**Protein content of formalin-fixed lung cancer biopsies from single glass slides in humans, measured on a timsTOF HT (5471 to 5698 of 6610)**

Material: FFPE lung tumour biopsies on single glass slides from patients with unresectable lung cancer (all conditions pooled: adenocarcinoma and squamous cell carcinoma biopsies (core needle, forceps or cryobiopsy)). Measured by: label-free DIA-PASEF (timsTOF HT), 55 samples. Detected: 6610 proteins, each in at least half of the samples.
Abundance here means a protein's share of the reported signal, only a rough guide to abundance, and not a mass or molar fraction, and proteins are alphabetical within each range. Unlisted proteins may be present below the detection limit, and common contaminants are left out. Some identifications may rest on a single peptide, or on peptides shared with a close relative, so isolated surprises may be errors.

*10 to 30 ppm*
ABCA8; ABCC5; ABI2; ACOT11; ADAMTS5; ADARB1; AFAP1; AHCTF1; AJUBA; ALKBH7; AP5Z1; ARHGAP6; ARID3A; ATAD2; ATP5F1E; ATP7A; AVEN; BACH1; BAZ1A; BCAT1; BIRC6; BPIFA1; BRAP.
BRD1; C4A; C7orf25; C8orf82; C9orf78; CARD16; CARD19; CASC3; CCL18; CCPG1; CD34; CEP350; CEP97; CFHR5; CHKB; CKS1B; CLN5; CNIH4; COL16A1; COLEC12; COX7B; CRTC1; CST6.
DAB2IP; DAPP1; DDR1; DDX28; DDX3Y; DDX49; DENND2D; DEPTOR; DHX8; DOHH; EFHD1; ELOVL5; ERAL1; ERBB2; ERCC1; ESAM; EXOG; FADS2; FAM168A; FAM3D; FAM98C; FIBIN; FKBPL.
FLAD1; FNDC1; GAB1; GAL3ST4; GATAD1; GFER; GFM2; GLCE; GLT8D1; GPRC5C; GTF3C2; HDHD3; HIRA; HMBS; HPS6; HPSE; HSPA12B; IFNGR1; IFRD2; IFT56; IGFBP5; IL37; INPP5B.
INSR; KIAA1191; KIDINS220; LENG8; LRIG1; LRRC14; LRRC41; LSAMP; LY6D; MACO1; MAD2L1; MAN2A2; MAP4K3; MBD3; MECOM; MED14; MED29; METTL17; MGLL; MID1; MME; MORC2; MPHOSPH6.
MRPS14; MRPS35; MRPS5; MSLN; MT-ND5; N4BP1; NAA30; NCOA2; NFYC; NIPA1; NOC4L; NOP53; NT5C3B; NXT2; OBSL1; ODF2; ORC2; OSTC; OSTM1; PAPLN; PCID2; PCYOX1L; PDCL.
PDPK1; PEAK1; PGAP1; PHC3; PIP5K1A; PLBD2; PMM1; PREX1; PRG3; PRKAR2B; PRR14; PRRC2B; PRSS8; PSMG2; PTPN13; PTPN7; PURB; RALGAPA1; RB1; RBM34; RCSD1; REEP4; RETREG2.
RGS19; RIPK3; RMI2; RNF170; RPIA; RPS6KB1; RRAS2; SAMD9L; SAP130; SDF2; SDR9C7; SELPLG; SEMA3C; SETD1A; SETX; SGF29; SH3PXD2A; SIGMAR1; SLC12A7; SLC18B1; SLC39A14; SLC4A2; SMARCC1.
SMG1; SOAT1; SP1; SP2; SPG7; SRP19; STXBP5; TBC1D1; TDRD7; TDRKH; TFB2M; THADA; THBS3; THEMIS; THOC5; TIMM17B; TMEM30B; TNFAIP3; TNRC6B; TOR1AIP2; TOR2A; TOX4; TRAF2.
TRIM11; TRPV4; TTC5; TTC7B; TUSC3; TXNIP; UBE2T; UBIAD1; UHRF1; UPRT; VAV3; WAC; WASHC3; WDFY4; WDR41; WIPI2; WRAP53; XPR1; ZAP70; ZMYM3; ZNF579.